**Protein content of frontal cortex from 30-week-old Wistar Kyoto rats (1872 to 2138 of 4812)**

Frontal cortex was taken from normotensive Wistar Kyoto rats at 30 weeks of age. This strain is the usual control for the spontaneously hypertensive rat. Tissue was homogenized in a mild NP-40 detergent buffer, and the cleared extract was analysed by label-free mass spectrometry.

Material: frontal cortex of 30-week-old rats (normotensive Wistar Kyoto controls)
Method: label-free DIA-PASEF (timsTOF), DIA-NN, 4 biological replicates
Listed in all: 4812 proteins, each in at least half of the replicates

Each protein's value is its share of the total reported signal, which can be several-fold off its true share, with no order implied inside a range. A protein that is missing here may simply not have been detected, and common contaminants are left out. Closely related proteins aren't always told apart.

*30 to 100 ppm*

| gene | accession | protein name |
| --- | --- | --- |
| Abcf2 | A0A096MIV5 | Isoform of A0A0G2K762, ATP binding cassette subfamily F member 2 |
| Abhd14b | Q6DGG1 | Putative protein-lysine deacylase ABHD14B |
| Abhd4 | A0A8I6ADA8 | Abhydrolase domain containing 4, N-acyl phospholipase B |
| Acaca | P11497 | Acetyl-CoA carboxylase 1 |
| Acot2 | O55171 | Acyl-coenzyme A thioesterase 2, mitochondrial |
| Acsl1 | P18163 | Long-chain-fatty-acid--CoA ligase 1 |
| Acsl3 | Q63151 | Fatty acid CoA ligase Acsl3 |
| Adissp | Q4KM45 | Adipose-secreted signaling protein |
| Afdn | O35889 | Afadin |
| Agk | D3Z9L0 | Acylglycerol kinase, mitochondrial |
| Akr1e2 | Q5U1Y4 | 1,5-anhydro-D-fructose reductase |
| Alg2 | G3V6U3 | Alpha-1,3/1,6-mannosyltransferase ALG2 |
| Apba1 | O35430 | Amyloid-beta A4 precursor protein-binding family A member 1 |
| Aplp1 | A0A8I6AD03 | Amyloid beta precursor like protein 1 |
| Apmap | Q7TP48 | Adipocyte plasma membrane-associated protein |
| Apod | P23593 | Apolipoprotein D |
| Arfgef2 | Q7TSU1 | Brefeldin A-inhibited guanine nucleotide-exchange protein 2 |
| Asah1 | Q6P7S1 | Acid ceramidase |
| Astn1 | A0A8I5ZN05 | Astrotactin 1 |
| Atl2 | F1LQ09 | Atlastin GTPase 2 |
| Atp13a1 | G3V7I3 | Endoplasmic reticulum transmembrane helix translocase |
| Bcam | Q9ESS6 | Basal cell adhesion molecule |
| Bcap31 | A0A0G2JXK2 | B-cell receptor-associated protein |
| Bckdha | P11960 | 2-oxoisovalerate dehydrogenase subunit alpha, mitochondrial |
| Bcl11a | A0A0G2K4M7 | Isoform of A0A8I6AXE0, BAF chromatin remodeling complex subunit BCL11A |
| Bltp3b | A0A8I5Y0N1 | Isoform of M0R8V0, UHRF1 binding protein 1-like |
| Bola1 | Q06C60 | BolA family member 1 |
| C1qtnf4 | A6HN85 | C1q and TNF related 4 |
| C2cd2l | A0A0G2K2V4 | Isoform of F7EUW3, C2CD2-like |
| Cacng8 | Q8VHW5 | Voltage-dependent calcium channel gamma-8 subunit |
| Camk1 | Q63450 | Calcium/calmodulin-dependent protein kinase type 1 |
| Cars1 | A0A8I5Y9V4 | cysteine--tRNA ligase |
| Cbarp | F1MAS1 | CACN subunit beta associated regulatory protein |
| Ccar2 | F1LM55 | Cell cycle and apoptosis regulator 2 |
| Ccdc136 | A0A8I5ZKP3 | Isoform of D4AAR7, Coiled-coil domain containing 136 |
| Ccdc22 | P86182 | Coiled-coil domain-containing protein 22 |
| Ccny | A0A8I5ZU57 | Cyclin Y |
| Cdc42ep4 | B1WC33 | CDC42 effector protein 4 |
| Cep170b | D4A1G8 | Centrosomal protein 170B |
| Chn1 | P30337 | N-chimaerin |
| Ciapin1 | Q5XID1 | Anamorsin |
| Clec2l | Q0ZCA7 | C-type lectin domain family 2 member L |
| Clint1 | A0A0G2JW94 | Isoform of A0A8I5Y9G0, Clathrin interactor 1 |
| Clip1 | Q9JK25 | CAP-Gly domain-containing linker protein 1 |
| Clvs1 | A6JFQ6 | Clavesin-1 |
| Cnpy3 | G3V828 | Canopy FGF signaling regulator 3 |
| Copg1 | Q4AEF8 | Coatomer subunit gamma-1 |
| Cops3 | Q68FW9 | COP9 signalosome complex subunit 3 |
| Cops7a | A0A8I5ZU93 | COP9 signalosome subunit 7A |
| Coro7 | O35828 | Coronin-7 |
| Cotl1 | B0BNA5 | Coactosin-like protein |
| Cpne5 | A0A8I6A0U5 | Isoform of D3ZGN2, Copine 5 |
| Cpt1c | F1LN46 | Palmitoyl thioesterase CPT1C |
| Crebbp | Q6JHU9 | Histone lysine acetyltransferase CREBBP |
| Creld1 | Q4V7F2 | Protein disulfide isomerase Creld1 |
| Ctnnd2 | A0A8I6AP92 | Isoform of O35116, Catenin delta 2 |
| Cuta | Q6MGD0 | Protein CutA |
| Cyb5r1 | Q5EB81 | NADH-cytochrome b5 reductase 1 |
| Cyth2 | P63035 | Cytohesin-2 |
| Ddah2 | Q6MG60 | Putative hydrolase DDAH2 |
| Ddhd1 | A0A8I6ADX7 | Isoform of A0A8I5ZK24, DDHD domain containing 1 |
| Dhx15 | D3ZD97 | RNA helicase |
| Dhx30 | Q5BJS0 | ATP-dependent RNA helicase DHX30 |
| Dis3l2 | A0A0G2K6W6 | DIS3-like exonuclease 2 |
| Dnajc13 | A0A8I6AFJ7 | DnaJ heat shock protein family (Hsp40) member C13 |
| Dnal1 | A0A096MJZ0 | Dynein axonemal light chain 1 |
| Ech1 | Q62651 | Delta(3,5)-Delta(2,4)-dienoyl-CoA isomerase, mitochondrial |
| Echdc1 | Q6AYG5 | Ethylmalonyl-CoA decarboxylase |
| Ecpas | A0A8I5ZR65 | Isoform of A0A8I6AH81, Ecm29 proteasome adaptor and scaffold |
| Eea1 | A0A0G2K051 | Isoform of A0A8I5ZV67, Early endosome antigen 1 |
| Eif4g3 | A0A8I6AMY8 | Eukaryotic translation initiation factor 4 gamma, 3 |
| Emc4 | D4A0W1 | ER membrane protein complex subunit 4 |
| Emc7 | D3ZQL1 | ER membrane protein complex subunit 7 |
| Enoph1 | Q5PPH0 | Enolase-phosphatase E1 |
| ENSRNOG00000069260 | A0A8I6B0E2 | Cytosol aminopeptidase domain-containing protein |
| ENSRNOG00000069456 | A0A8I6GJ97 | phosphopyruvate hydratase |
| Eps15l1 | A0A8I6A726 | Isoform of D3ZJR1, Epidermal growth factor receptor pathway substrate 15-like 1 |
| Erc2 | Q8K3M6 | ERC protein 2 |
| Eri3 | A0A1B0GWR1 | Isoform of M0R8C5, ERI1 exoribonuclease family member 3 |
| Ermp1 | Q6UPR8 | Endoplasmic reticulum metallopeptidase 1 |
| Evl | O08719 | Ena/VASP-like protein |
| Exoc8 | O54924 | Exocyst complex component 8 |
| Fam131b | Q568Z1 | Protein FAM131B |
| Fau | P62864 | Small ribosomal subunit protein eS30 |
| Fdps | P05369 | Farnesyl pyrophosphate synthase |
| Fech | A0A8I5ZR41 | Isoform of D3ZBM3, Ferrochelatase |
| Fgf12 | P61150 | Fibroblast growth factor 12 |
| Fis1 | P84817 | Mitochondrial fission 1 protein |
| Flnb | A0A0G2JXT8 | Filamin B |
| Fmc1 | Q4G012 | Protein FMC1 homolog |
| Fry | A0A096MKB4 | Isoform of A0A0G2K749, FRY microtubule binding protein |
| Fyn | Q62844 | Tyrosine-protein kinase Fyn |
| Gabarapl2 | P60522 | Gamma-aminobutyric acid receptor-associated protein-like 2 |
| Gabrb2 | P63138 | Gamma-aminobutyric acid receptor subunit beta-2 |
| Gak | P97874 | Cyclin-G-associated kinase |
| Galt | P43424 | Galactose-1-phosphate uridylyltransferase |
| Garnl3 | A0A0G2JX90 | Isoform of A0A8I6ALW8, GTPase activating Rap/RanGAP domain-like 3 |
| Gba | M0R3L8 | Glucosylceramidase |
| Gdap1 | D4A5X7 | Ganglioside-induced differentiation-associated-protein 1 |
| Gla | D3ZJF9 | Alpha-galactosidase |
| Glrx5 | D4ADD7 | Glutaredoxin 5 |
| Gnb4 | O35353 | Guanine nucleotide-binding protein subunit beta-4 |
| Gng7 | P43425 | Guanine nucleotide-binding protein G(I)/G(S)/G(O) subunit gamma-7 |
| Gopc | A0A8I5ZTW6 | Golgi associated PDZ and coiled-coil motif containing |
| Gpc1 | P35053 | Glypican-1 |
| Grm4 | P31423 | Metabotropic glutamate receptor 4 |
| Grm5 | P31424 | Metabotropic glutamate receptor 5 |
| Grn | P23785 | Progranulin |
| Gsk3a | P18265 | Glycogen synthase kinase-3 alpha |
| Gsr | P70619 | Glutathione reductase |
| Gstm2 | P08010 | Glutathione S-transferase Mu 2 |
| Gucy1a2 | Q9WVI4 | Guanylate cyclase soluble subunit alpha-2 |
| Gyg1 | O08730 | Glycogenin-1 |
| H2bc1 | Q00729 | Histone H2B type 1-A |
| Hagh | O35952 | Hydroxyacylglutathione hydrolase, mitochondrial |
| Hba-a3 | Q63910 | Globin c1 |
| Hdhd3 | A6J7V3 | Haloacid dehalogenase-like hydrolase domain-containing protein 3 |
| Hdlbp | Q9Z1A6 | Vigilin |
| Hexb | Q6AXR4 | Beta-hexosaminidase subunit beta |
| Hnrnpf | Q794E4 | Heterogeneous nuclear ribonucleoprotein F |
| Hnrnph1 | Q8VHV7 | Heterogeneous nuclear ribonucleoprotein H |
| Hnrnpul2 | D4ABT8 | Heterogeneous nuclear ribonucleoprotein U-like 2 |
| Hp1bp3 | Q6P747 | Heterochromatin protein 1-binding protein 3 |
| Hscb | D3ZME7 | HscB mitochondrial iron-sulfur cluster co-chaperone |
| Hsd17b4 | P97852 | Peroxisomal multifunctional enzyme type 2 |
| Hsdl1 | Q4V8B7 | Inactive hydroxysteroid dehydrogenase-like protein 1 |
| Ilf3 | Q9JIL3 | Interleukin enhancer-binding factor 3 |
| Ilk | Q99J82 | Scaffold protein ILK |
| Isca2 | A0A8I5ZSL2 | Iron-sulfur cluster assembly 2, pseudogene 1 |
| Jam3 | Q68FQ2 | Junctional adhesion molecule C |
| Kcnj3 | P63251 | G protein-activated inward rectifier potassium channel 1 |
| Kif3a | A0A0G2JUD6 | Isoform of F1LQZ3, Kinesin-like protein |
| Klc1 | P37285 | Kinesin light chain 1 |
| Lamtor5 | D3ZF11 | Isoform of D3ZF11, Ragulator complex protein LAMTOR5 |
| Lars1 | Q5PPJ6 | leucine--tRNA ligase |
| Lman2 | F7FPK8 | Lectin, mannose-binding 2 |
| Lrp4 | Q9QYP1 | Low-density lipoprotein receptor-related protein 4 |
| Lrrc7 | P70587 | Leucine-rich repeat-containing protein 7 |
| Lsm14a | A0A096MJY7 | LSM14A mRNA processing body assembly factor |
| Lyrm4 | D3ZYM7 | LYR motif containing 4 |
| Macrod1 | Q8K4G6 | ADP-ribose glycohydrolase MACROD1 |
| Maip1 | Q6AY04 | m-AAA protease-interacting protein 1, mitochondrial |
| Map6d1 | D3ZT16 | MAP6 domain containing 1 |
| Matk | P41243 | Megakaryocyte-associated tyrosine-protein kinase |
| Mecr | Q9Z311 | Enoyl-[acyl-carrier-protein] reductase, mitochondrial |
| Metap2 | P38062 | Methionine aminopeptidase 2 |
| Mlec | Q5FVQ4 | Malectin |
| Mthfd1l | B2GUZ3 | formate--tetrahydrofolate ligase |
| Mtmr12 | Q5FVM6 | Myotubularin-related protein 12 |
| Mtmr9 | A6K6G4 | Myotubularin related protein 9 |
| Mtor | P42346 | Serine/threonine-protein kinase mTOR |
| Mvd | Q62967 | Diphosphomevalonate decarboxylase |
| Nceh1 | B2GV54 | Neutral cholesterol ester hydrolase 1 |
| Nectin1 | F1LNP8 | Nectin cell adhesion molecule 1 |
| Negr1 | Q9Z0J8 | Neuronal growth regulator 1 |
| Nf1 | P97526 | Neurofibromin |
| Nherf2 | Q920G2 | Na(+)/H(+) exchange regulatory cofactor NHE-RF2 |
| Nit1 | Q7TQ94 | Deaminated glutathione amidase |
| Nlgn2 | Q62888 | Neuroligin-2 |
| Nmral1 | P86172 | NmrA-like family domain-containing protein 1 |
| Nmt2 | A0A8I5ZLL5 | Isoform of A0A8I5ZWZ4, Glycylpeptide N-tetradecanoyltransferase |
| Nras | Q04970 | GTPase NRas |
| Nrgn | Q04940 | Neurogranin |
| Nt5c3a | A0A8I6AHB0 | Isoform of A0A8I6AHB0, 5'-nucleotidase |
| Nudc | Q63525 | Nuclear migration protein nudC |
| Nudt4 | Q99MY2 | Diphosphoinositol polyphosphate phosphohydrolase 2 |
| Numb | Q2LC84 | Protein numb homolog |
| Osbp2 | A0A8I5ZR95 | Oxysterol-binding protein |
| Paip1 | A0A0G2JVP5 | Poly(A) binding protein interacting protein 1 |
| Pcdhgc5 | C6JUM5 | Isoform of I6LBX3, Protocadherin gamma C5 |
| Pfdn5 | F7FF81 | Prefoldin subunit 5 |
| Pir | Q5M827 | Pirin |
| Pitrm1 | A0A0G2K6D5 | Pitrilysin metalloproteinase 1 |
| Plcl2 | F1M324 | Phosphoinositide phospholipase C |
| Pnpla8 | D3ZRC4 | Calcium-independent phospholipase A2-gamma |
| Poglut1 | G3V9D0 | Protein O-glucosyltransferase 1 |
| Ppcdc | A0A0G2KAU5 | Isoform of D3ZZZ5, Phosphopantothenoylcysteine decarboxylase |
| Ppif | P29117 | Peptidyl-prolyl cis-trans isomerase F, mitochondrial |
| Ppih | A0A8I5ZMT9 | Peptidyl-prolyl cis-trans isomerase |
| Ppm1b | P35815 | Protein phosphatase 1B |
| Ppp1r11 | Q6MFY6 | E3 ubiquitin-protein ligase PPP1R11 |
| Ppp1r1b | Q6J4I0 | Protein phosphatase 1 regulatory subunit 1B |
| Ppp2r5c | A0A8I6AKJ3 | Isoform of D4A1A5, Serine/threonine-protein phosphatase 2A 56 kDa regulatory subunit |
| Prex1 | A0A8I6GLR6 | Phosphatidylinositol-3,4,5-trisphosphate-dependent Rac exchange factor 1 |
| Prkra | Q4V8C7 | Interferon-inducible double-stranded RNA-dependent protein kinase activator A |
| Prrc2a | Q6MG48 | Protein PRRC2A |
| Ptk2 | O35346 | Focal adhesion kinase 1 |
| Ptpn23 | O88902 | Tyrosine-protein phosphatase non-receptor type 23 |
| Ptpn9 | Q641Z2 | Tyrosine-protein phosphatase non-receptor type 9 |
| Ptprd | A0A8I5ZQN2 | Isoform of A0A8I6A1V1, protein-tyrosine-phosphatase |
| Rab3c | P62824 | Ras-related protein Rab-3C |
| Rab5c | B0BNK1 | RAB5C, member RAS oncogene family |
| Ralgapb | P86410 | Ral GTPase-activating protein subunit beta |
| Ramac | D4AD33 | RNA guanine-7 methyltransferase activating subunit |
| Ranbp2 | A0A8I5YC36 | RAN binding protein 2 |
| Rangap1 | A0A0G2K5R3 | Isoform of A0A8I6AMS6, RAN GTPase activating protein 1 |
| Rbm12 | Q6XLI7 | Isoform of D4A1R8, Copine 1 |
| Renbp | P51607 | N-acylglucosamine 2-epimerase |
| RGD1305587 | A6K426 | Family with sequence similarity 241 member B |
| RGD1306556 | A0A8I6AS67 | Isoform of A0A0G2JZ88, RIKEN cDNA 2900026A02 gene |
| Rgs6 | A0A8I6G3X7 | Isoform of P49801, Regulator of G-protein signaling 6 |
| Rgs7bp | Q5FVH8 | Regulator of G-protein signaling 7-binding protein |
| Rpl13a | P35427 | Large ribosomal subunit protein uL13 |
| Rpl19 | P84100 | Large ribosomal subunit protein eL19 |
| Rpl32 | P62912 | Large ribosomal subunit protein eL32 |
| Rps26 | P62856 | Small ribosomal subunit protein eS26 |
| Rps27 | Q71TY3 | Small ribosomal subunit protein eS27 |
| Sacm1l | Q9ES21 | Phosphatidylinositol-3-phosphatase SAC1 |
| Sars2 | D3ZM09 | serine--tRNA ligase |
| Sec22b | Q4KM74 | Vesicle-trafficking protein SEC22b |
| Sestd1 | A0A8I6AT73 | Isoform of B5DFL9, SEC14 and spectrin domain containing 1 |
| Setd7 | A0A8I6A0F7 | Isoform of D4ADE5, Histone-lysine N-methyltransferase SETD7 |
| Sh3gl3 | O35180 | Endophilin-A3 |
| Slc24a2 | O54701 | Sodium/potassium/calcium exchanger 2 |
| Slc25a10 | O89035 | Mitochondrial dicarboxylate carrier |
| Slc7a14 | D3ZSU3 | Solute carrier family 7, member 14 |
| Slk | O08815 | STE20-like serine/threonine-protein kinase |
| Slmap | P0C219 | Sarcolemmal membrane-associated protein |
| Smarcc2 | A0A8I6AGR8 | SWI/SNF related, matrix associated, actin dependent regulator of chromatin, subfamily c, member 2 |
| Snta1 | A0A8J8Y1B9 | Syntrophin, alpha 1 |
| Snx1 | Q99N27 | Sorting nexin-1 |
| Snx15 | Q4V896 | Sorting nexin-15 |
| Sord | P27867 | Sorbitol dehydrogenase |
| Spryd7 | Q5M7T2 | SPRY domain-containing protein 7 |
| Srm | M0RCX8 | Isoform of Q99MI5, Spermidine synthase |
| Ssr4 | Q07984 | Translocon-associated protein subunit delta |
| Stk24 | B0LT89 | Serine/threonine-protein kinase 24 |
| Strn3 | P58405 | Striatin-3 |
| Stub1 | A6HD62 | E3 ubiquitin-protein ligase CHIP |
| Stx16 | A0A0G2K528 | Syntaxin 16 |
| Stxbp5 | Q9WU70 | Syntaxin-binding protein 5 |
| Suclg2 | F1LPV8 | Isoform of A0A8I6AIH6, Succinate--CoA ligase |
| Suox | Q07116 | Sulfite oxidase, mitochondrial |
| Supt5h | A0A1W2Q689 | Isoform of A0A8I5ZQE4, Transcription elongation factor SPT5 |
| Susd2 | A0A0G2K0Q8 | Sushi domain containing 2 |
| Svip | P0C0A9 | Small VCP/p97-interacting protein |
| Tcerg1 | A0A8I6AM46 | Isoform of D3ZTL0, Transcription elongation regulator 1 |
| Thtpa | Q8CGV7 | Thiamine-triphosphatase |
| Tiam2 | D3ZMS5 | TIAM Rac1 associated GEF 2 |
| Tmed4 | G3V6N2 | Transmembrane p24 trafficking protein 4 |
| Tmem11 | B0BN86 | Transmembrane protein 11, mitochondrial |
| Tmem33 | Q9Z142 | Transmembrane protein 33 |
| Tnpo3 | A0A8I6G251 | Transportin 3 |
| Tom1 | F7EYC4 | Isoform of F7EYC4, Target of myb1 membrane trafficking protein |
| Tomm40 | Q75Q40 | Mitochondrial import receptor subunit TOM40 homolog |
| Tpm4 | P09495 | Tropomyosin alpha-4 chain |
| Trappc12 | A0A8I6A729 | Isoform of D3ZE49, Trafficking protein particle complex subunit 12 |
| Tstd3 | A0A8I6GJH7 | Isoform of G3V8W9, Thiosulfate sulfurtransferase like domain containing 3 |
| Ttc7b | A0A0G2JXJ6 | Tetratricopeptide repeat domain 7B |
| Ttyh3 | A0A0G2K0W3 | Protein tweety homolog |
| Tubgcp3 | A0A0G2JUU7 | Gamma-tubulin complex component |
| Tymp | A0A8I5ZWG1 | Isoform of Q5FVR2, Thymidine phosphorylase |
| Uba5 | Q5M7A4 | Ubiquitin-like modifier-activating enzyme 5 |
| Ubxn1 | Q499N6 | UBX domain-containing protein 1 |
| Uchl3 | Q91Y78 | Ubiquitin carboxyl-terminal hydrolase isozyme L3 |
| Ufd1 | Q9ES53 | Ubiquitin recognition factor in ER-associated degradation protein 1 |
| Upf2 | A0A0U1RRS6 | Isoform of A0A0U1RRY8, UPF2, regulator of nonsense mediated mRNA decay |
| Vat1l | M0R3N4 | Vesicle amine transport 1-like |
| Vps13d | A0A0G2JYD4 | Isoform of A0A8I6GHP9, Vacuolar protein sorting 13 homolog D |
| Vps4a | Q793F9 | Vacuolar protein sorting-associated protein 4A |
| Washc2 | Q80X08 | WASH complex subunit 2 |
| Wdr48 | A0A8I6AA52 | WD repeat-containing protein 48 |
| Wfs1 | E9PT53 | Wolframin ER transmembrane glycoprotein |
| Wnk2 | A0A0G2KAS8 | Isoform of A0A8I6AC38, non-specific serine/threonine protein kinase |
| Xpo7 | F1LQM9 | Isoform of A0A0G2JWA3, Exportin 7 |
| Yipf5 | Q5XID0 | Protein YIPF5 |
| Ykt6 | Q5EGY4 | Synaptobrevin homolog YKT6 |